**Zea mays psbC – Photosystem II CP43 reaction center protein [P48187]**

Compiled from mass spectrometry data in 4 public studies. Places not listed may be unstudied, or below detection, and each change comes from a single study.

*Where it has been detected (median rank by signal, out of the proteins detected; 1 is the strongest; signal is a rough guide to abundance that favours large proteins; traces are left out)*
- leaf [no. 80 of 1400 (2 studies, 65 to 96)]
- leaf (Zea mays with Bipolaris maydis) [no. 250 of 680 (1 study)]

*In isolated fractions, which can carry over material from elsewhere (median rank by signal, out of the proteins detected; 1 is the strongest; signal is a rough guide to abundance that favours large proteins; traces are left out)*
- leaf, depleted of abundant proteins [no. 370 of 2100 (1 study)]

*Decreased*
- PEG osmotic stress vs control in tolerant line — leaves of popcorn maize seedlings of the osmotic-tolerant inbred line 1824-2 — 2.6-fold (n=3)
- PEG osmotic stress vs control in sensitive line — leaves of popcorn maize seedlings of the osmotic-sensitive inbred line 1877-3 — 8.1-fold (n=3)